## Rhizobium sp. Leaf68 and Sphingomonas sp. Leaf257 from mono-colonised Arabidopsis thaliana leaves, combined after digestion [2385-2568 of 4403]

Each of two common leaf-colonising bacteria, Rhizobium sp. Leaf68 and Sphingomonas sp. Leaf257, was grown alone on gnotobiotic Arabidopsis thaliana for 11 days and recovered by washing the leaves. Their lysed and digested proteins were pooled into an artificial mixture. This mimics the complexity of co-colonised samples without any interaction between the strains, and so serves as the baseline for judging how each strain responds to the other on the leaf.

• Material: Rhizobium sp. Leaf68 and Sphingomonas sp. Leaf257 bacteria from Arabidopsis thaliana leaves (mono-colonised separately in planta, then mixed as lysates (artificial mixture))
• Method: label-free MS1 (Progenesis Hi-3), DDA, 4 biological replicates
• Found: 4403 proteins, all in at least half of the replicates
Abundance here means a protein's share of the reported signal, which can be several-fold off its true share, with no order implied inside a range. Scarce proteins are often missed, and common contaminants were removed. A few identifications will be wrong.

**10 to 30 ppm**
• 1736231.3.peg.118 – hypothetical protein from Rhizobium sp. Leaf68
• 1736231.3.peg.1357 – hypothetical protein from Rhizobium sp. Leaf68
• 1736231.3.peg.1359 – Nodulation protein N from Rhizobium sp. Leaf68
• 1736231.3.peg.1433 – N-acetylglutamate kinase (EC 2.7.2.8) from Rhizobium sp. Leaf68
• 1736231.3.peg.1469 – Outer membrane lipoprotein omp10 precursor from Rhizobium sp. Leaf68
• 1736231.3.peg.1489 – N5-carboxyaminoimidazole ribonucleotide synthase (EC 6.3.4.18) from Rhizobium sp. Leaf68
• 1736231.3.peg.151 – LSU rRNA pseudouridine(955/2504/2580) synthase (EC 5.4.99.24) from Rhizobium sp. Leaf68
• 1736231.3.peg.1524 – Luciferase-like monooxygenase YhbW from Rhizobium sp. Leaf68
• 1736231.3.peg.1582 – Lactoylglutathione lyase (EC 4.4.1.5) from Rhizobium sp. Leaf68
• 1736231.3.peg.1630 – Urease gamma subunit (EC 3.5.1.5) from Rhizobium sp. Leaf68
• 1736231.3.peg.1631 – Urease beta subunit (EC 3.5.1.5) from Rhizobium sp. Leaf68
• 1736231.3.peg.1698 – L,D-transpeptidase from Rhizobium sp. Leaf68
• 1736231.3.peg.1703 – ATP-dependent RNA helicase RhlE (EC 3.6.4.13) from Rhizobium sp. Leaf68
• 1736231.3.peg.1715 – L-lactate dehydrogenase from Rhizobium sp. Leaf68
• 1736231.3.peg.1760 – Anthranilate synthase, aminase component (EC 4.1.3.27) / Anthranilate synthase, amidotransferase component (EC 4.1.3.27) from Rhizobium sp. Leaf68
• 1736231.3.peg.1793 – Methyl-accepting chemotaxis sensor/transducer protein from Rhizobium sp. Leaf68
• 1736231.3.peg.1828 – Xaa-Pro dipeptidase (EC 3.4.13.9) from Rhizobium sp. Leaf68
• 1736231.3.peg.1863 – CDP-4-dehydro-6-deoxy-D-glucose 3-dehydratase (EC 4.2.1.-) from Rhizobium sp. Leaf68
• 1736231.3.peg.1892 – UPF0047 protein YjbQ from Rhizobium sp. Leaf68
• 1736231.3.peg.1903 – Glutamine--fructose-6-phosphate aminotransferase [isomerizing] (EC 2.6.1.16) from Rhizobium sp. Leaf68
• 1736231.3.peg.1955 – Transcriptional regulator MraZ from Rhizobium sp. Leaf68
• 1736231.3.peg.1968 – D-alanine--D-alanine ligase (EC 6.3.2.4) from Rhizobium sp. Leaf68
• 1736231.3.peg.2005 – D-Lactate dehydrogenase, cytochrome c-dependent (EC 1.1.2.4) from Rhizobium sp. Leaf68
• 1736231.3.peg.202 – Phosphoribosyl-AMP cyclohydrolase (EC 3.5.4.19) from Rhizobium sp. Leaf68
• 1736231.3.peg.2022 – Phosphoserine phosphatase (EC 3.1.3.3) from Rhizobium sp. Leaf68
• 1736231.3.peg.2029 – Methyl-accepting chemotaxis protein from Rhizobium sp. Leaf68
• 1736231.3.peg.2030 – Oxidoreductase, aldo/keto reductase family from Rhizobium sp. Leaf68
• 1736231.3.peg.2213 – Potassium efflux system KefA protein / Small-conductance mechanosensitive channel from Rhizobium sp. Leaf68
• 1736231.3.peg.2217 – Indole-3-glycerol phosphate synthase (EC 4.1.1.48) from Rhizobium sp. Leaf68
• 1736231.3.peg.2242 – ABC transporter, substrate-binding protein (cluster 5, nickel/peptides/opines) from Rhizobium sp. Leaf68
• 1736231.3.peg.227 – hypothetical protein from Rhizobium sp. Leaf68
• 1736231.3.peg.2273 – Oxidoreductase, short-chain dehydrogenase/reductase family from Rhizobium sp. Leaf68
• 1736231.3.peg.2375 – ABC transporter, substrate-binding protein (cluster 1, maltose/g3p/polyamine/iron) from Rhizobium sp. Leaf68
• 1736231.3.peg.2394 – PaaD-like protein (DUF59) involved in Fe-S cluster assembly from Rhizobium sp. Leaf68
• 1736231.3.peg.2416 – Inositol monophosphatase family protein from Rhizobium sp. Leaf68
• 1736231.3.peg.2464 – branched-chain amino acid ABC transporter, periplasmic amino acid-binding protein, putative from Rhizobium sp. Leaf68
• 1736231.3.peg.2494 – Glycine betaine/L-proline transport ATP-binding protein ProV (TC 3.A.1.12.1) from Rhizobium sp. Leaf68
• 1736231.3.peg.2552 – beta-N-acetylglucosaminidase (EC 3.2.1.52) from Rhizobium sp. Leaf68
• 1736231.3.peg.2579 – hypothetical protein from Rhizobium sp. Leaf68
• 1736231.3.peg.260 – Inosine-uridine preferring nucleoside hydrolase (EC 3.2.2.1) from Rhizobium sp. Leaf68
• 1736231.3.peg.2703 – Acyl-CoA dehydrogenase, short-chain specific (EC 1.3.8.1) from Rhizobium sp. Leaf68
• 1736231.3.peg.2739 – Oxidoreductase YdhF from Rhizobium sp. Leaf68
• 1736231.3.peg.2776 – Glucan 1,4-alpha-glucosidase (EC 3.2.1.3) from Rhizobium sp. Leaf68
• 1736231.3.peg.279 – Methionine aminopeptidase (EC 3.4.11.18) from Rhizobium sp. Leaf68
• 1736231.3.peg.2917 – T6SS associated component TagJ (ImpE) from Rhizobium sp. Leaf68
• 1736231.3.peg.3004 – Cysteine desulfurase (EC 2.8.1.7) from Rhizobium sp. Leaf68
• 1736231.3.peg.3089 – Gluconokinase (EC 2.7.1.12) from Rhizobium sp. Leaf68
• 1736231.3.peg.3096 – ABC transporter, substrate-binding protein (cluster 5, nickel/peptides/opines) from Rhizobium sp. Leaf68
• 1736231.3.peg.3106 – Fructose ABC transporter, permease component FrcC from Rhizobium sp. Leaf68
• 1736231.3.peg.3123 – tRNA pseudouridine(55) synthase (EC 5.4.99.25) from Rhizobium sp. Leaf68
• 1736231.3.peg.3237 – Alpha-D-ribose 1-methylphosphonate 5-triphosphate synthase subunit PhnG (EC 2.7.8.37) from Rhizobium sp. Leaf68
• 1736231.3.peg.3250 – Osmoprotectant ABC transporter binding protein YehZ from Rhizobium sp. Leaf68
• 1736231.3.peg.328 – Ferredoxin, 2Fe-2S from Rhizobium sp. Leaf68
• 1736231.3.peg.3291 – hypothetical protein from Rhizobium sp. Leaf68
• 1736231.3.peg.3346 – Mannose-6-phosphate isomerase (EC 5.3.1.8) from Rhizobium sp. Leaf68
• 1736231.3.peg.3405 – hypothetical protein from Rhizobium sp. Leaf68
• 1736231.3.peg.3438 – Succinate-semialdehyde dehydrogenase from Rhizobium sp. Leaf68
• 1736231.3.peg.3460 – Glutathione S-transferase family protein from Rhizobium sp. Leaf68
• 1736231.3.peg.3496 – Cobalt ABC transporter, substrate-binding protein CbtJ from Rhizobium sp. Leaf68
• 1736231.3.peg.350 – Hydrolase, alpha/beta fold family from Rhizobium sp. Leaf68
• 1736231.3.peg.3542 – Hydroxymethylpyrimidine phosphate kinase ThiD (EC 2.7.4.7) from Rhizobium sp. Leaf68
• 1736231.3.peg.3570 – D-3-phosphoglycerate dehydrogenase (EC 1.1.1.95) from Rhizobium sp. Leaf68
• 1736231.3.peg.363 – Valine--pyruvate aminotransferase (EC 2.6.1.66) from Rhizobium sp. Leaf68
• 1736231.3.peg.3640 – Archaeal seryl-tRNA synthetase-related sequence from Rhizobium sp. Leaf68
• 1736231.3.peg.3644 – cAMP-binding proteins - catabolite gene activator and regulatory subunit of cAMP-dependent protein kinases from Rhizobium sp. Leaf68
• 1736231.3.peg.3653 – hypothetical protein from Rhizobium sp. Leaf68
• 1736231.3.peg.3654 – UDP-N-acetyl-D-glucosamine 6-dehydrogenase (EC 1.1.1.136) from Rhizobium sp. Leaf68
• 1736231.3.peg.3691 – Oxidoreductase, short-chain dehydrogenase/reductase family from Rhizobium sp. Leaf68
• 1736231.3.peg.3734 from Rhizobium sp. Leaf68
• 1736231.3.peg.3753 – Signal recognition particle receptor FtsY from Rhizobium sp. Leaf68
• 1736231.3.peg.3790 – TRAP-type C4-dicarboxylate transport system, periplasmic component from Rhizobium sp. Leaf68
• 1736231.3.peg.3797 – 2-hydroxy-3-oxopropionate reductase (EC 1.1.1.60) from Rhizobium sp. Leaf68
• 1736231.3.peg.3806 – hypothetical protein from Rhizobium sp. Leaf68
• 1736231.3.peg.3844 – Exodeoxyribonuclease III (EC 3.1.11.2) from Rhizobium sp. Leaf68
• 1736231.3.peg.3845 – Outer membrane lipoprotein carrier protein LolA from Rhizobium sp. Leaf68
• 1736231.3.peg.391 – Aspartate carbamoyltransferase (EC 2.1.3.2) from Rhizobium sp. Leaf68
• 1736231.3.peg.3918 – Phosphoribosylanthranilate isomerase (EC 5.3.1.24) from Rhizobium sp. Leaf68
• 1736231.3.peg.3934 – Sensor histidine kinase ChvG (EC 2.7.3.-) from Rhizobium sp. Leaf68
• 1736231.3.peg.3935 – DNA-binding response regulator ChvI from Rhizobium sp. Leaf68
• 1736231.3.peg.400 – LSU ribosomal protein L33p @ LSU ribosomal protein L33p, zinc-independent from Rhizobium sp. Leaf68
• 1736231.3.peg.4004 from Rhizobium sp. Leaf68
• 1736231.3.peg.4091 – ATP:Cob(I)alamin adenosyltransferase (EC 2.5.1.17) from Rhizobium sp. Leaf68
• 1736231.3.peg.4320 – Type I restriction-modification system, DNA-methyltransferase subunit M (EC 2.1.1.72) from Rhizobium sp. Leaf68
• 1736231.3.peg.4426 – 23S rRNA (adenine(2030)-N(6))-methyltransferase (EC 2.1.1.266) from Rhizobium sp. Leaf68
• 1736231.3.peg.4472 – Chemotaxis response regulator protein-glutamate methylesterase CheB (EC 3.1.1.61) from Rhizobium sp. Leaf68
• 1736231.3.peg.4485 – Beta-ureidopropionase (EC 3.5.1.6) from Rhizobium sp. Leaf68
• 1736231.3.peg.4586 – hypothetical protein from Rhizobium sp. Leaf68
• 1736231.3.peg.521 – FIG01269488: protein, clustered with ribosomal protein L32p from Rhizobium sp. Leaf68
• 1736231.3.peg.530 from Rhizobium sp. Leaf68
• 1736231.3.peg.586 – Gfa-like protein from Rhizobium sp. Leaf68
• 1736231.3.peg.642 – 2,4-dihydroxyhept-2-ene-1,7-dioic acid aldolase (EC 4.1.2.52) from Rhizobium sp. Leaf68
• 1736231.3.peg.740 – Sucrose-6-phosphate hydrolase (EC 3.2.1.26) from Rhizobium sp. Leaf68
• 1736231.3.peg.745 – Lead, cadmium, zinc and mercury transporting ATPase (EC 3.6.3.3) (EC 3.6.3.5) from Rhizobium sp. Leaf68
• 1736231.3.peg.818 – Transcriptional regulator, MarR family from Rhizobium sp. Leaf68
• 1736231.3.peg.856 – Pyruvate,phosphate dikinase (EC 2.7.9.1) from Rhizobium sp. Leaf68
• 1736231.3.peg.897 – Glyoxalase/bleomycin resistance protein/dioxygenase from Rhizobium sp. Leaf68
• 1736231.3.peg.905 – hypothetical protein from Rhizobium sp. Leaf68
• 1736231.3.peg.921 – RNA methyltransferase from Rhizobium sp. Leaf68
• 1736231.3.peg.936 – Transcription accessory protein (S1 RNA-binding domain) from Rhizobium sp. Leaf68
• 1736309.3.peg.1046 – RpfF protein from Sphingomonas sp. Leaf257
• 1736309.3.peg.106 – 2-keto-3-deoxy-L-fuconate dehydrogenase from Sphingomonas sp. Leaf257
• 1736309.3.peg.1079 – hypothetical protein from Sphingomonas sp. Leaf257
• 1736309.3.peg.109 – Serine acetyltransferase (EC 2.3.1.30) from Sphingomonas sp. Leaf257
• 1736309.3.peg.1117 – hypothetical protein from Sphingomonas sp. Leaf257
• 1736309.3.peg.113 – Sugar or sugar phosphate isomerase/epimerase/dehydrotase from Sphingomonas sp. Leaf257
• 1736309.3.peg.1174 – Phosphomannomutase (EC 5.4.2.8) from Sphingomonas sp. Leaf257
• 1736309.3.peg.1179 – hypothetical protein from Sphingomonas sp. Leaf257
• 1736309.3.peg.1196 – Lead, cadmium, zinc and mercury transporting ATPase (EC 3.6.3.3) (EC 3.6.3.5) from Sphingomonas sp. Leaf257
• 1736309.3.peg.120 – Uncharacterized oxidoreductase Atu4375 from Sphingomonas sp. Leaf257
• 1736309.3.peg.146 – Putative phosphatase YfbT from Sphingomonas sp. Leaf257
• 1736309.3.peg.1487 – ATP-dependent helicase HrpB from Sphingomonas sp. Leaf257
• 1736309.3.peg.1512 – Methyl-accepting chemotaxis sensor/transducer protein from Sphingomonas sp. Leaf257
• 1736309.3.peg.1589 – ParA-like protein from Sphingomonas sp. Leaf257
• 1736309.3.peg.1685 – hypothetical protein from Sphingomonas sp. Leaf257
• 1736309.3.peg.1700 from Sphingomonas sp. Leaf257
• 1736309.3.peg.1755 – Leucine aminopeptidase-related protein from Sphingomonas sp. Leaf257
• 1736309.3.peg.1756 – hypothetical protein from Sphingomonas sp. Leaf257
• 1736309.3.peg.1758 – Malate:quinone oxidoreductase (EC 1.1.5.4) from Sphingomonas sp. Leaf257
• 1736309.3.peg.176 – hypothetical protein from Sphingomonas sp. Leaf257
• 1736309.3.peg.1804 – hypothetical protein from Sphingomonas sp. Leaf257
• 1736309.3.peg.1827 – GTP cyclohydrolase I (EC 3.5.4.16) type 1 from Sphingomonas sp. Leaf257
• 1736309.3.peg.1911 – Protein containing domains DUF404, DUF407 from Sphingomonas sp. Leaf257
• 1736309.3.peg.2016 – putative lipoprotein from Sphingomonas sp. Leaf257
• 1736309.3.peg.206 – Phosphatidylethanolamine N-methyltransferase (EC 2.1.1.17) from Sphingomonas sp. Leaf257
• 1736309.3.peg.2121 – hypothetical protein from Sphingomonas sp. Leaf257
• 1736309.3.peg.2143 – Transcriptional regulator from Sphingomonas sp. Leaf257
• 1736309.3.peg.2221 – hypothetical protein from Sphingomonas sp. Leaf257
• 1736309.3.peg.231 – hypothetical protein from Sphingomonas sp. Leaf257
• 1736309.3.peg.2336 – NAD(P)H-hydrate epimerase (EC 5.1.99.6) / ADP-dependent (S)-NAD(P)H-hydrate dehydratase (EC 4.2.1.136) from Sphingomonas sp. Leaf257
• 1736309.3.peg.2342 – DNA recombination protein RmuC from Sphingomonas sp. Leaf257
• 1736309.3.peg.236 – Conserved hypothetical protein probably involved in sulfate reduction from Sphingomonas sp. Leaf257
• 1736309.3.peg.2366 – Phosphoribosylglycinamide formyltransferase (EC 2.1.2.2) from Sphingomonas sp. Leaf257
• 1736309.3.peg.2378 – Nicotinamide-nucleotide amidase (EC 3.5.1.42) from Sphingomonas sp. Leaf257
• 1736309.3.peg.2380 – 2-C-methyl-D-erythritol 4-phosphate cytidylyltransferase (EC 2.7.7.60) / 2-C-methyl-D-erythritol 2,4-cyclodiphosphate synthase (EC 4.6.1.12) from Sphingomonas sp. Leaf257
• 1736309.3.peg.2381 – tRNA-dihydrouridine synthase DusB from Sphingomonas sp. Leaf257
• 1736309.3.peg.2487 – hypothetical protein from Sphingomonas sp. Leaf257
• 1736309.3.peg.2504 – hypothetical protein from Sphingomonas sp. Leaf257
• 1736309.3.peg.2509 – 4-hydroxyphenylpyruvate dioxygenase (EC 1.13.11.27) from Sphingomonas sp. Leaf257
• 1736309.3.peg.253 – Patatin from Sphingomonas sp. Leaf257
• 1736309.3.peg.2613 – hypothetical protein from Sphingomonas sp. Leaf257
• 1736309.3.peg.2639 – FIG00637399: hypothetical protein from Sphingomonas sp. Leaf257
• 1736309.3.peg.266 – hypothetical protein from Sphingomonas sp. Leaf257
• 1736309.3.peg.2709 – Uncharacterized protein CC_3060 from Sphingomonas sp. Leaf257
• 1736309.3.peg.2779 – NAD(P) transhydrogenase N-domain of subunit alpha (EC 1.6.1.2) from Sphingomonas sp. Leaf257
• 1736309.3.peg.2789 – putative exonuclease from Sphingomonas sp. Leaf257
• 1736309.3.peg.2792 – Two-component system sensor histidine kinase from Sphingomonas sp. Leaf257
• 1736309.3.peg.2827 – hypothetical protein from Sphingomonas sp. Leaf257
• 1736309.3.peg.2828 – hypothetical protein from Sphingomonas sp. Leaf257
• 1736309.3.peg.2950 – Nitrogen regulatory protein P-II, GlnK from Sphingomonas sp. Leaf257
• 1736309.3.peg.3008 – hypothetical protein from Sphingomonas sp. Leaf257
• 1736309.3.peg.3016 – OmpA-like transmembrane domain from Sphingomonas sp. Leaf257
• 1736309.3.peg.3024 – Mg/Co/Ni transporter MgtE, CBS domain-containing from Sphingomonas sp. Leaf257
• 1736309.3.peg.3033 – 8-amino-7-oxononanoate synthase (EC 2.3.1.47) from Sphingomonas sp. Leaf257
• 1736309.3.peg.321 – FIG003620: Proteophosphoglycan precursor from Sphingomonas sp. Leaf257
• 1736309.3.peg.3261 – Phenylalanine-4-hydroxylase (EC 1.14.16.1) from Sphingomonas sp. Leaf257
• 1736309.3.peg.3296 – hypothetical protein from Sphingomonas sp. Leaf257
• 1736309.3.peg.3328 – FIG138056: a glutathione-dependent thiol reductase from Sphingomonas sp. Leaf257
• 1736309.3.peg.3362 – Acetylornithine deacetylase/Succinyl-diaminopimelate desuccinylase and related deacylases from Sphingomonas sp. Leaf257
• 1736309.3.peg.3406 – Alkanal monooxygenase alpha chain (EC 1.14.14.3) from Sphingomonas sp. Leaf257
• 1736309.3.peg.3434 – Acetyltransferase, GNAT family from Sphingomonas sp. Leaf257
• 1736309.3.peg.346 – Helicase PriA essential for oriC/DnaA-independent DNA replication from Sphingomonas sp. Leaf257
• 1736309.3.peg.3506 – Peptidoglycan D,D-transpeptidase MrdA (EC 3.4.16.4) from Sphingomonas sp. Leaf257
• 1736309.3.peg.3526 – DksA family protein PA5536 (no Zn-finger) from Sphingomonas sp. Leaf257
• 1736309.3.peg.3532 – hypothetical protein from Sphingomonas sp. Leaf257
• 1736309.3.peg.3561 – hypothetical protein from Sphingomonas sp. Leaf257
• 1736309.3.peg.3732 – N-acetylglucosamine-6-phosphate deacetylase (EC 3.5.1.25) from Sphingomonas sp. Leaf257
• 1736309.3.peg.3834 – Uncharacterized protein DUF983 associated with cytochrome c oxidase? from Sphingomonas sp. Leaf257
• 1736309.3.peg.3844 – ATP-dependent RNA helicase RhlE (EC 3.6.4.13) from Sphingomonas sp. Leaf257
• 1736309.3.peg.3899 – Uncharacterized protein CC_3750 from Sphingomonas sp. Leaf257
• 1736309.3.peg.3910 – 16S rRNA (guanine(527)-N(7))-methyltransferase (EC 2.1.1.170) from Sphingomonas sp. Leaf257
• 1736309.3.peg.3913 – hypothetical protein from Sphingomonas sp. Leaf257
• 1736309.3.peg.3935 – putative secreted protein from Sphingomonas sp. Leaf257
• 1736309.3.peg.3988 – hypothetical protein APECO1_2271 from Sphingomonas sp. Leaf257
• 1736309.3.peg.4005 – beta-glucosidase (EC 3.2.1.21) from Sphingomonas sp. Leaf257
• 1736309.3.peg.4189 – Pyrroline-5-carboxylate reductase (EC 1.5.1.2) from Sphingomonas sp. Leaf257
• 1736309.3.peg.468 – Queuine tRNA-ribosyltransferase (EC 2.4.2.29) from Sphingomonas sp. Leaf257
• 1736309.3.peg.533 – hypothetical protein from Sphingomonas sp. Leaf257
• 1736309.3.peg.534 – Zinc-regulated outer membrane receptor from Sphingomonas sp. Leaf257
• 1736309.3.peg.551 – Nicotinate phosphoribosyltransferase (EC 6.3.4.21) from Sphingomonas sp. Leaf257
• 1736309.3.peg.677 – hypothetical protein from Sphingomonas sp. Leaf257
• 1736309.3.peg.766 – hypothetical protein from Sphingomonas sp. Leaf257
• 1736309.3.peg.855 – hypothetical protein from Sphingomonas sp. Leaf257
• 1736309.3.peg.895 – Hemolysins and related proteins containing CBS domains from Sphingomonas sp. Leaf257
• 1736309.3.peg.977 – Glucans biosynthesis glucosyltransferase H from Sphingomonas sp. Leaf257